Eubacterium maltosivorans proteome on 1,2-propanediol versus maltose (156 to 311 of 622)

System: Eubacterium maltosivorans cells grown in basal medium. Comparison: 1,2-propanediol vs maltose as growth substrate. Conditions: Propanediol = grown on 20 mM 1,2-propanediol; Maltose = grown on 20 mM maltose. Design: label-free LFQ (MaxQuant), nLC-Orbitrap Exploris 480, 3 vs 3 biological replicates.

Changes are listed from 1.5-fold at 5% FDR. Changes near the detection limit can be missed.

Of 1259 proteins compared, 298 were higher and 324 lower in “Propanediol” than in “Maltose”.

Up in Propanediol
{"Id": "QCT71886.1", "Protein name": "B12 lower ligand biosynthesis ThiC-like protein BzaB", "Fold change": "3.3×"}
{"Id": "QCT73039.1", "Protein name": "glutathione peroxidase", "Fold change": "3.3×"}
{"Id": "QCT73032.1", "Protein name": "methylthioribose kinase", "Fold change": "3.3×"}
{"Id": "QCT71018.1", "Protein name": "Asp23/Gls24 family envelope stress response protein", "Fold change": "3.2×"}
{"Id": "QCT72622.1", "Protein name": "gamma carbonic anhydrase family protein", "Fold change": "3.2×"}
{"Id": "QCT73136.1", "Protein name": "hypothetical protein CPZ25_018055", "Fold change": "3.1×"}
{"Id": "QCT72890.1", "Protein name": "S-methyl-5-thioadenosine phosphorylase", "Fold change": "3.1×"}
{"Id": "QCT71765.1", "Protein name": "ParA family protein", "Fold change": "3.1×"}
{"Id": "QCT72596.1", "Protein name": "ABC transporter ATP-binding protein", "Fold change": "3×"}
{"Id": "QCT72128.1", "Protein name": "lactate dehydrogenase", "Fold change": "3×"}
{"Id": "QCT72494.1", "Protein name": "PAS domain-containing protein", "Fold change": "3×"}
{"Id": "QCT72452.1", "Protein name": "fructose-bisphosphatase class III", "Fold change": "2.9×"}
{"Id": "QCT73067.1", "Protein name": "nitroreductase", "Fold change": "2.9×"}
{"Id": "QCT71839.1", "Protein name": "type 1 glutamine amidotransferase", "Fold change": "2.9×"}
{"Id": "QCT72646.1", "Protein name": "3-deoxy-7-phosphoheptulonate synthase", "Fold change": "2.8×"}
{"Id": "QCT72580.1", "Protein name": "glutamine--fructose-6-phosphate transaminase (isomerizing)", "Fold change": "2.8×"}
{"Id": "QCT71240.1", "Protein name": "dihydroxyacetone kinase subunit L", "Fold change": "2.8×"}
{"Id": "QCT72891.1", "Protein name": "S-methyl-5-thioribose-1-phosphate isomerase", "Fold change": "2.8×"}
{"Id": "QCT70739.1", "Protein name": "ABC transporter ATP-binding protein", "Fold change": "2.8×"}
{"Id": "QCT73072.1", "Protein name": "ABC transporter", "Fold change": "2.7×"}
{"Id": "QCT70320.1", "Protein name": "ABC transporter ATP-binding protein", "Fold change": "2.7×"}
{"Id": "QCT73681.1", "Protein name": "N-acetyltransferase", "Fold change": "2.7×"}
{"Id": "QCT70694.1", "Protein name": "DUF881 domain-containing protein", "Fold change": "2.7×"}
{"Id": "QCT71355.1", "Protein name": "YvcK family protein", "Fold change": "2.7×"}
{"Id": "QCT69935.1", "Protein name": "FprA family A-type flavoprotein", "Fold change": "2.7×"}
{"Id": "QCT72883.1", "Protein name": "DUF1836 domain-containing protein", "Fold change": "2.6×"}
{"Id": "QCT71356.1", "Protein name": "RNase adapter RapZ", "Fold change": "2.6×"}
{"Id": "QCT72138.1", "Protein name": "ABC transporter substrate-binding protein", "Fold change": "2.6×"}
{"Id": "QCT72584.1", "Protein name": "UDP-N-acetylmuramoyl-L-alanyl-D-glutamate--2,6-diaminopimelate ligase", "Fold change": "2.5×"}
{"Id": "QCT72866.1", "Protein name": "pyruvate carboxylase", "Fold change": "2.5×"}
{"Id": "QCT70969.1", "Protein name": "", "Fold change": "2.5×"}
{"Id": "QCT70297.1", "Protein name": "vitamin B12-dependent ribonucleotide reductase", "Fold change": "2.5×"}
{"Id": "QCT71482.1", "Protein name": "hypothetical protein CPZ25_009120", "Fold change": "2.5×"}
{"Id": "QCT70782.1", "Protein name": "hypothetical protein CPZ25_005380", "Fold change": "2.5×"}
{"Id": "QCT70992.1", "Protein name": "hypothetical protein CPZ25_006505", "Fold change": "2.5×"}
{"Id": "QCT72941.1", "Protein name": "histidine kinase", "Fold change": "2.5×"}
{"Id": "QCT71024.1", "Protein name": "16S rRNA (cytosine(967)-C(5))-methyltransferase RsmB", "Fold change": "2.4×"}
{"Id": "QCT70879.1", "Protein name": "hypothetical protein CPZ25_005900", "Fold change": "2.4×"}
{"Id": "QCT70310.1", "Protein name": "recombinase RecA", "Fold change": "2.4×"}
{"Id": "QCT73106.1", "Protein name": "MerR family transcriptional regulator", "Fold change": "2.4×"}
{"Id": "QCT70740.1", "Protein name": "ABC transporter ATP-binding protein", "Fold change": "2.4×"}
{"Id": "QCT70556.1", "Protein name": "oleate hydratase", "Fold change": "2.4×"}
{"Id": "QCT73308.1", "Protein name": "protein-tyrosine-phosphatase", "Fold change": "2.4×"}
{"Id": "QCT72623.1", "Protein name": "YbjQ family protein", "Fold change": "2.4×"}
{"Id": "QCT71454.1", "Protein name": "AI-2E family transporter", "Fold change": "2.4×"}
{"Id": "QCT70793.1", "Protein name": "DUF896 domain-containing protein", "Fold change": "2.4×"}
{"Id": "QCT72695.1", "Protein name": "ABC transporter ATP-binding protein", "Fold change": "2.4×"}
{"Id": "QCT72194.1", "Protein name": "flavodoxin family protein", "Fold change": "2.4×"}
{"Id": "QCT69916.1", "Protein name": "hypothetical protein CPZ25_000865", "Fold change": "2.4×"}
{"Id": "QCT70392.1", "Protein name": "acetylglutamate kinase", "Fold change": "2.4×"}
{"Id": "QCT69827.1", "Protein name": "DegV family protein", "Fold change": "2.3×"}
{"Id": "QCT71306.1", "Protein name": "ribonuclease Y", "Fold change": "2.3×"}
{"Id": "QCT71255.1", "Protein name": "homoserine dehydrogenase", "Fold change": "2.3×"}
{"Id": "QCT73632.1", "Protein name": "ATP-dependent metallopeptidase FtsH/Yme1/Tma family protein", "Fold change": "2.3×"}
{"Id": "QCT73380.1", "Protein name": "thioredoxin-disulfide reductase", "Fold change": "2.3×"}
{"Id": "QCT71114.1", "Protein name": "hypothetical protein CPZ25_007170", "Fold change": "2.3×"}
{"Id": "QCT71241.1", "Protein name": "dihydroxyacetone kinase subunit DhaK", "Fold change": "2.2×"}
{"Id": "QCT70993.1", "Protein name": "peptidase M16", "Fold change": "2.2×"}
{"Id": "QCT69973.1", "Protein name": "flavodoxin-dependent (E)-4-hydroxy-3-methylbut-2-enyl-diphosphate synthase", "Fold change": "2.2×"}
{"Id": "QCT70892.1", "Protein name": "phosphate transport system regulatory protein PhoU", "Fold change": "2.2×"}
{"Id": "QCT71353.1", "Protein name": "glycogen/starch/alpha-glucan phosphorylase", "Fold change": "2.2×"}
{"Id": "QCT72606.1", "Protein name": "exodeoxyribonuclease III", "Fold change": "2.2×"}
{"Id": "QCT71042.1", "Protein name": "2-hydroxyacid dehydrogenase", "Fold change": "2.2×"}
{"Id": "QCT71217.1", "Protein name": "excinuclease ABC subunit UvrB", "Fold change": "2.2×"}
{"Id": "QCT70776.1", "Protein name": "tRNA 4-thiouridine(8) synthase ThiI", "Fold change": "2.2×"}
{"Id": "QCT71579.1", "Protein name": "amino acid ABC transporter permease", "Fold change": "2.2×"}
{"Id": "QCT70796.1", "Protein name": "ubiquinone biosynthesis protein COQ7", "Fold change": "2.2×"}
{"Id": "QCT69943.1", "Protein name": "NADP-dependent glyceraldehyde-3-phosphate dehydrogenase", "Fold change": "2.2×"}
{"Id": "QCT73213.1", "Protein name": "DNA repair protein RadA", "Fold change": "2.2×"}
{"Id": "QCT71699.1", "Protein name": "rhodanese-like domain-containing protein", "Fold change": "2.1×"}
{"Id": "QCT73383.1", "Protein name": "glycerol dehydrogenase", "Fold change": "2.1×"}
{"Id": "QCT73387.1", "Protein name": "ABC transporter ATP-binding protein", "Fold change": "2.1×"}
{"Id": "QCT72097.1", "Protein name": "ABC transporter ATP-binding protein", "Fold change": "2.1×"}
{"Id": "QCT73698.1", "Protein name": "endopeptidase La", "Fold change": "2.1×"}
{"Id": "QCT71137.1", "Protein name": "fructose-1,6-bisphosphate aldolase, class II", "Fold change": "2.1×"}
{"Id": "QCT70409.1", "Protein name": "cobalamin biosynthesis protein CobQ", "Fold change": "2.1×"}
{"Id": "QCT71887.1", "Protein name": "nicotinate-nucleotide--dimethylbenzimidazole phosphoribosyltransferase", "Fold change": "2.1×"}
{"Id": "QCT71890.1", "Protein name": "radical SAM protein", "Fold change": "2.1×"}

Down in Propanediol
{"Gene or accession": "QCT72988.1", "Protein name": "bifunctional metallophosphatase/5-nucleotidase", "Fold change": "4.2×"}
{"Gene or accession": "QCT71270.1", "Protein name": "hypothetical protein CPZ25_007985", "Fold change": "4.2×"}
{"Gene or accession": "QCT72206.1", "Protein name": "hypothetical protein CPZ25_013025", "Fold change": "4.2×"}
{"Gene or accession": "QCT72390.1", "Protein name": "3-deoxy-7-phosphoheptulonate synthase", "Fold change": "4.1×"}
{"Gene or accession": "QCT72638.1", "Protein name": "zinc ABC transporter substrate-binding protein", "Fold change": "4.1×"}
{"Gene or accession": "QCT70365.1", "Protein name": "Na+/H+ antiporter NhaC family protein", "Fold change": "4.1×"}
{"Gene or accession": "QCT71808.1", "Protein name": "bh protein", "Fold change": "4.1×"}
{"Gene or accession": "QCT69868.1", "Protein name": "DUF111 domain-containing protein", "Fold change": "4×"}
{"Gene or accession": "QCT71923.1", "Protein name": "linear amide C-N hydrolase", "Fold change": "3.8×"}
{"Gene or accession": "QCT69771.1", "Protein name": "CoA transferase", "Fold change": "3.7×"}
{"Gene or accession": "QCT73259.1", "Protein name": "carbon monoxide dehydrogenase", "Fold change": "3.5×"}
{"Gene or accession": "QCT69854.1", "Protein name": "cyclic pyranopterin monophosphate synthase MoaC", "Fold change": "3.5×"}
{"Gene or accession": "QCT70401.1", "Protein name": "V-type ATP synthase subunit D", "Fold change": "3.5×"}
{"Gene or accession": "QCT73187.1", "Protein name": "4Fe-4S dicluster domain-containing protein", "Fold change": "3.5×"}
{"Gene or accession": "QCT70141.1", "Protein name": "NAD(P)H-dependent oxidoreductase subunit E", "Fold change": "3.5×"}
{"Gene or accession": "QCT69773.1", "Protein name": "hypothetical protein CPZ25_000130", "Fold change": "3.5×"}
{"Gene or accession": "QCT72289.1", "Protein name": "deoxyribose-phosphate aldolase", "Fold change": "3.4×"}
{"Gene or accession": "QCT72879.1", "Protein name": "5-formyltetrahydrofolate cyclo-ligase", "Fold change": "3.4×"}
{"Gene or accession": "QCT72616.1", "Protein name": "acetyl-CoA C-acetyltransferase", "Fold change": "3.4×"}
{"Gene or accession": "QCT73097.1", "Protein name": "hypothetical protein CPZ25_017860", "Fold change": "3.4×"}
{"Gene or accession": "QCT71283.1", "Protein name": "hypothetical protein CPZ25_008055", "Fold change": "3.4×"}
{"Gene or accession": "QCT71735.1", "Protein name": "30S ribosomal protein S19", "Fold change": "3.3×"}
{"Gene or accession": "QCT72617.1", "Protein name": "enoyl-CoA hydratase", "Fold change": "3.3×"}
{"Gene or accession": "QCT72522.1", "Protein name": "amino acid adenylation domain-containing protein", "Fold change": "3.3×"}
{"Gene or accession": "QCT69865.1", "Protein name": "XRE family transcriptional regulator", "Fold change": "3.3×"}
{"Gene or accession": "QCT72391.1", "Protein name": "prephenate dehydrogenase", "Fold change": "3.3×"}
{"Gene or accession": "QCT72986.1", "Protein name": "ferredoxin", "Fold change": "3.3×"}
{"Gene or accession": "QCT71782.1", "Protein name": "histidine kinase", "Fold change": "3.3×"}
{"Gene or accession": "QCT71287.1", "Protein name": "hypothetical protein CPZ25_008075", "Fold change": "3.3×"}
{"Gene or accession": "QCT70424.1", "Protein name": "50S ribosomal protein L35", "Fold change": "3.2×"}
{"Gene or accession": "QCT71977.1", "Protein name": "hypothetical protein CPZ25_011790", "Fold change": "3.2×"}
{"Gene or accession": "QCT70371.1", "Protein name": "hypothetical protein CPZ25_003235", "Fold change": "3.2×"}
{"Gene or accession": "QCT73253.1", "Protein name": "DUF4445 domain-containing protein", "Fold change": "3.2×"}
{"Gene or accession": "QCT72871.1", "Protein name": "3-phosphoglycerate dehydrogenase", "Fold change": "3.2×"}
{"Gene or accession": "QCT72023.1", "Protein name": "imidazole glycerol phosphate synthase subunit HisF", "Fold change": "3.2×"}
{"Gene or accession": "QCT73257.1", "Protein name": "carbon monoxide dehydrogenase", "Fold change": "3.1×"}
{"Gene or accession": "QCT73362.1", "Protein name": "50S ribosomal protein L31", "Fold change": "3.1×"}
{"Gene or accession": "QCT70588.1", "Protein name": "hypothetical protein CPZ25_004365", "Fold change": "3.1×"}
{"Gene or accession": "QCT70961.1", "Protein name": "ATP-binding protein", "Fold change": "3.1×"}
{"Gene or accession": "QCT69967.1", "Protein name": "aminoacetone oxidase family FAD-binding enzyme", "Fold change": "3×"}
{"Gene or accession": "QCT70384.1", "Protein name": "pyridoxamine 5-phosphate oxidase family protein", "Fold change": "3×"}
{"Gene or accession": "QCT71750.1", "Protein name": "tyrosine--tRNA ligase", "Fold change": "3×"}
{"Gene or accession": "QCT70535.1", "Protein name": "ferredoxin", "Fold change": "2.9×"}
{"Gene or accession": "QCT70991.1", "Protein name": "U32 family peptidase", "Fold change": "2.9×"}
{"Gene or accession": "QCT73504.1", "Protein name": "phosphate propanoyltransferase", "Fold change": "2.9×"}
{"Gene or accession": "QCT72019.1", "Protein name": "histidinol-phosphate transaminase", "Fold change": "2.9×"}
{"Gene or accession": "QCT69802.1", "Protein name": "ribulokinase", "Fold change": "2.9×"}
{"Gene or accession": "QCT72427.1", "Protein name": "Fis family transcriptional regulator", "Fold change": "2.8×"}
{"Gene or accession": "QCT71141.1", "Protein name": "iron-only hydrogenase system regulator", "Fold change": "2.8×"}
{"Gene or accession": "QCT72872.1", "Protein name": "DUF1015 domain-containing protein", "Fold change": "2.8×"}
{"Gene or accession": "QCT71180.1", "Protein name": "radical SAM protein", "Fold change": "2.8×"}
{"Gene or accession": "QCT72656.1", "Protein name": "ABC transporter permease", "Fold change": "2.8×"}
{"Gene or accession": "QCT72107.1", "Protein name": "GIY-YIG nuclease family protein", "Fold change": "2.8×"}
{"Gene or accession": "QCT73087.1", "Protein name": "formate dehydrogenase subunit alpha", "Fold change": "2.8×"}
{"Gene or accession": "QCT70387.1", "Protein name": "hypothetical protein CPZ25_003315", "Fold change": "2.7×"}
{"Gene or accession": "QCT72498.1", "Protein name": "amino acid ABC transporter substrate-binding protein", "Fold change": "2.7×"}
{"Gene or accession": "QCT72290.1", "Protein name": "carbohydrate kinase", "Fold change": "2.7×"}
{"Gene or accession": "QCT72739.1", "Protein name": "hypothetical protein CPZ25_015865", "Fold change": "2.7×"}
{"Gene or accession": "QCT70791.1", "Protein name": "electron transport complex subunit RsxC", "Fold change": "2.7×"}
{"Gene or accession": "QCT72018.1", "Protein name": "histidinol dehydrogenase", "Fold change": "2.6×"}
{"Gene or accession": "QCT71572.1", "Protein name": "glycosyltransferase", "Fold change": "2.6×"}
{"Gene or accession": "QCT71491.1", "Protein name": "RNA-binding S4 domain-containing protein", "Fold change": "2.6×"}
{"Gene or accession": "QCT70282.1", "Protein name": "uroporphyrinogen decarboxylase", "Fold change": "2.6×"}
{"Gene or accession": "QCT72837.1", "Protein name": "triose-phosphate isomerase", "Fold change": "2.6×"}
{"Gene or accession": "QCT72647.1", "Protein name": "lactate utilization protein", "Fold change": "2.6×"}
{"Gene or accession": "QCT70569.1", "Protein name": "phenylacetate--CoA ligase family protein", "Fold change": "2.6×"}
{"Gene or accession": "QCT70789.1", "Protein name": "RnfABCDGE type electron transport complex subunit G", "Fold change": "2.6×"}
{"Gene or accession": "QCT69804.1", "Protein name": "sn-glycerol-1-phosphate dehydrogenase", "Fold change": "2.5×"}
{"Gene or accession": "QCT71721.1", "Protein name": "50S ribosomal protein L30", "Fold change": "2.5×"}
{"Gene or accession": "QCT72836.1", "Protein name": "phosphoglycerate kinase", "Fold change": "2.5×"}
{"Gene or accession": "QCT70008.1", "Protein name": "[acyl-carrier-protein] S-malonyltransferase", "Fold change": "2.5×"}
{"Gene or accession": "QCT70629.1", "Protein name": "putative selenate reductase subunit YgfK", "Fold change": "2.5×"}
{"Gene or accession": "QCT69947.1", "Protein name": "YgiQ family radical SAM protein", "Fold change": "2.5×"}
{"Gene or accession": "QCT70397.1", "Protein name": "hypothetical protein CPZ25_003365", "Fold change": "2.5×"}
{"Gene or accession": "QCT71594.1", "Protein name": "hypothetical protein CPZ25_009740", "Fold change": "2.5×"}
{"Gene or accession": "QCT72024.1", "Protein name": "bifunctional phosphoribosyl-AMP cyclohydrolase/phosphoribosyl-ATP diphosphatase HisIE", "Fold change": "2.5×"}
{"Gene or accession": "QCT70416.1", "Protein name": "transcriptional repressor LexA", "Fold change": "2.5×"}
{"Gene or accession": "QCT70666.1", "Protein name": "ribosome recycling factor", "Fold change": "2.5×"}